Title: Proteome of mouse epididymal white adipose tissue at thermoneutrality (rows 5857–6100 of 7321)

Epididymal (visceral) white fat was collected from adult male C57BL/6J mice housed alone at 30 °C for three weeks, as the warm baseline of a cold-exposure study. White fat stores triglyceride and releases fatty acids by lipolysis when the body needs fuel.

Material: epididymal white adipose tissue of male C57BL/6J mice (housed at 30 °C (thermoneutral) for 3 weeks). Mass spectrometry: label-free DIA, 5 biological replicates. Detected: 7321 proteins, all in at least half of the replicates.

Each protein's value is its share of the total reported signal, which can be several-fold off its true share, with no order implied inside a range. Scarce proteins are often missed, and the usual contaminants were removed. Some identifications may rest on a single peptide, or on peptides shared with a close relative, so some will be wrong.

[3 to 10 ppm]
• Abca8a/Abca9 [Q8K442]
• Abcb4 [P21440]
• Adamtsl4 [Q80T21]
• Agxt2 [Q3UEG6]
• Akap8 [Q9DBR0]
• Alg1 [Q921Q3]
• Alkbh5 [Q3TSG4]
• Alkbh6 [Q8K2U2]
• Amt [Q8CFA2]
• Ankrd49 [Q8VE42]
• Ap5z1 [Q3U829]
• Apobec2 [Q9WV35]
• Apobr [Q8VBT6]
• Ar [P19091]
• Arhgap30 [Q640N3]
• Arhgap45 [Q3TBD2]
• Art4 [Q9CRA0]
• Asap2 [Q7SIG6]
• Atg2a [Q6P4T0]
• Atg2b [Q80XK6]
• Atg4a [Q8C9S8]
• Atp1b2 [P14231]
• Atp7a [Q64430]
• Atp9b [P98195]
• Baat [Q91X34]
• Baz1b [Q9Z277]
• Bcl2 [P10417]
• Bcr [Q6PAJ1]
• Bicd1/Bicd2 [Q8BR07]
• Bmp2k [Q91Z96]
• Bod1l/Bod1 [E9Q6J5]
• Borcs8 [Q9D6Y4]
• C1qtnf3 [Q9ES30]
• C1qtnf5 [Q8K479]
• C2cd5 [Q7TPS5]
• Caskin2 [Q8VHK1]
• Ccdc124 [Q9D8X2]
• Ccdc186 [Q8C9S4]
• Ccdc80 [Q8R2G6]
• Cdk7 [Q03147]
• Cela1 [Q91X79]
• Cep170 [Q6A065]
• Chuk [Q60680]
• Clcn4 [Q61418]
• Cldn15 [Q9Z0S5]
• Cntfr [O88507]
• Cpeb4/Cpeb3/Cpeb2 [Q7TN98]
• Crtc2 [Q3U182]
• Cwc22 [Q8C5N3]
• Cwc27 [Q3TKY6]
• Dbr1 [Q923B1]
• Dcaf1 [Q80TR8]
• Dcp1a [Q91YD3]
• Ddx41 [Q91VN6]
• Dgkz [Q80UP3]
• Dlg3/Dlg1 [P70175]
• Dnajc15 [Q78YY6]
• Dock4 [P59764]
• Dph1 [Q5NCQ5]
• Dph7 [Q9CYU6]
• Ebpl [Q9D0P0]
• Efemp2 [Q9WVJ9]
• Eif4e2 [Q8BMB3]
• Ercc2 [O08811]
• Etv6 [P97360]
• F5 [O88783]
• Fam151a [Q8QZW3]
• Fap [P97321]
• Fbxw2 [Q60584]
• Fgd2 [Q8BY35]
• Fkbpl [O35450]
• Fzd7 [Q61090]
• Gas6 [Q61592]
• Gatc [Q8CBY0]
• Gba2 [Q69ZF3]
• Gdap2 [Q9DBL2]
• Glrx2 [Q923X4]
• Gm12250 [Q0GUM3]
• Gp5 [O08742]
• Gpr180 [Q8BPS4]
• Gpr20 [Q8BYC4]
• Gprc5b [Q923Z0]
• Gramd1b [Q80TI0]
• Gtf2b [P62915]
• Gtf3c1 [Q8K284]
• H2-Q7 [P14429]
• Hdac3 [O88895]
• Hdac5 [Q9Z2V6]
• Homer1 [Q9Z2Y3]
• Hps5 [P59438]
• Hsd3b7 [Q9EQC1]
• Hyal2 [O35632]
• Idnk [Q8R0J8]
• Iglc3 [P01845]
• Il1r2 [P27931]
• Inip [Q3TXT3]
• Inpp4b [Q6P1Y8]
• Inpp5f [Q8CDA1]
• Ints14 [Q8R3P6]
• Isca1 [Q9D924]
• Itga4 [Q00651]
• Jak2 [Q62120]
• Kcnab2 [P62482]
• Kif3a [P28741]
• Kptn [Q8VCX6]
• Lama3 [Q61789]
• Lbh [Q9CX60]
• Lcp2 [Q60787]
• Lep [P41160]
• Lig3 [P97386]
• Loxl2 [P58022]
• Lrsam1 [Q80ZI6]
• Ltbp1 [Q8CG19]
• Luzp1 [Q8R4U7]
• Lvrn [Q2KHK3]
• Maco1 [Q7TQE6]
• Maea [Q4VC33]
• Maged1 [Q9QYH6]
• Map4k2 [Q61161]
• Map4k3 [Q99JP0]
• Mapda [Q80SY6]
• Max [P28574]
• Mbd2 [Q9Z2E1]
• Mblac1 [Q8BWY4]
• Mcrip2 [Q9CQB2]
• Med25 [Q8VCB2]
• Meis1 [Q60954]
• Mepce [Q8K3A9]
• Met [P16056]
• Mical3 [Q8CJ19]
• Mrm3 [Q5ND52]
• Mrpl1 [Q99N96]
• Mrpl41 [Q9CQN7]
• Mrpl48 [Q8JZS9]
• Mrps11 [Q9DCA2]
• Mrps21 [P58059]
• Mrps6 [P58064]
• Mthfr [Q9WU20]
• Mtmr10 [Q7TPM9]
• Mtrf1l [Q8BJU9]
• Mtss1 [Q8R1S4]
• Nab1/Nab2 [Q61122]
• Nagpa [Q8BJ48]
• Nemp1 [Q6ZQE4]
• Nfatc2 [Q60591]
• Nmd3 [Q99L48]
• Nmt2 [O70311]
• Nrac [Q8BNX7]
• Otud7b [B2RUR8]
• P01660 – Ig kappa chain V-III region PC 3741/TEPC 111
• Parg [O88622]
• Paxx [Q8K0Y7]
• Pbrm1 [Q8BSQ9]
• Pdgfra [P26618]
• Pdzd11 [Q9CZG9]
• Pet117 [P0DJF2]
• Phf2 [Q9WTU0]
• Phospho1 [Q8R2H9]
• Piezo1 [E2JF22]
• Pip5k1a [P70182]
• Plcg2 [Q8CIH5]
• Plxdc1 [Q91ZV7]
• Plxna2/Plxna4 [P70207]
• Pogz [Q8BZH4]
• Pold1 [P52431]
• Prkci [Q62074]
• Q9CWB7 – Glutaredoxin-like protein C5orf63 homolog
• Qrsl1 [Q9CZN8]
• Qtrt2 [B8ZXI1]
• Rbbp5 [Q8BX09]
• Rc3h2/Rc3h1 [P0C090]
• Reck [Q9Z0J1]
• Retnlg [Q8K426]
• Rhbdd1 [Q8BHC7]
• Rictor [Q6QI06]
• Rnf13 [O54965]
• Rnf170 [Q8CBG9]
• Rpap1 [Q80TE0]
• Rpl7l1 [Q9D8M4]
• Rxra/Rxrb [P28700]
• Safb2 [Q80YR5]
• Sbf2 [E9PXF8]
• Sds [Q8VBT2]
• Serpinb2 [P12388]
• Sft2d2 [Q8VD57]
• She [Q8BSD5]
• Shtn1 [Q8K2Q9]
• Slc25a44 [Q8BGF9]
• Slc27a3 [O88561]
• Slc38a3 [Q9DCP2]
• Slc67a1 [Q78KK3]
• Smyd3 [Q9CWR2]
• Sorl1 [O88307]
• Sphk1 [Q8CI15]
• Srp14 [P16254]
• Srpk1 [O70551]
• St3gal6 [Q8VIB3]
• St7 [Q99M96]
• Stim2 [P83093]
• Strbp/Ilf3 [Q91WM1]
• Tanc1 [Q0VGY8]
• Tbc1d23 [Q8K0F1]
• Tbc1d8b [A3KGB4]
• Tceal5 [Q8CCT4]
• Tcf25 [Q8R3L2]
• Tekt4 [Q149S1]
• Thbs3 [Q05895]
• Thoc7 [Q7TMY4]
• Timmdc1 [Q8BUY5]
• Timp2 [P25785]
• Tle5 [P63002]
• Tmed8 [Q3UHI4]
• Tmem126b [Q9D1R1]
• Tmem134 [Q8R0J4]
• Tmem208 [Q9CR96]
• Tmem69 [Q3KQJ0]
• Tmf1 [B9EKI3]
• Tnc [Q80YX1]
• Tox4 [Q8BU11]
• Tpcn1 [Q9EQJ0]
• Traf6 [P70196]
• Trak1 [Q6PD31]
• Tsc1 [Q9EP53]
• Tsc22d2 [E9Q7M2]
• Tspan7 [Q62283]
• Ube2j2 [Q6P073]
• Ube3b [Q9ES34]
• Ubr7 [Q8BU04]
• Ubxn2b [Q0KL01]
• Ufsp1 [Q9CZP0]
• Ugt2a3 [Q8BWQ1]
• Uqcc3 [Q8K2T4]
• Uqcc4 [Q6RUT7]
• Usp48 [Q3V0C5]
• Vav1 [P27870]
• Wac [Q924H7]
• Wdr59 [Q8C0M0]
• Wwp1/Itch/Wwp2 [Q8BZZ3]
• Zbtb7a [O88939]
• Zdhhc5 [Q8VDZ4]
• Zfp36l2 [P23949]
• Zfyve16 [Q80U44]
• Zfyve21 [Q8VCM3]
• Zwint [Q9CQU5]